# Cricetulus griseus Endoplasmic reticulum lectin (Erlec1)

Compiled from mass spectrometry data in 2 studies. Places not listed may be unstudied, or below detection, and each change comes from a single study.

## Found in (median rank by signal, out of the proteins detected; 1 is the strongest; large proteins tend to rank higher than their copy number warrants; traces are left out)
- CHO-K1GS cells [rank 1900 of 4700 (1 study)]
- CHO-K1 cells [rank 1900 of 4400 (1 study)]

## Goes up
- Chinese hamster ovary CHO-K1 cells | ArtB subunit (7.25 µg/ml, 4 h) vs buffer | 1.6-fold (n=4)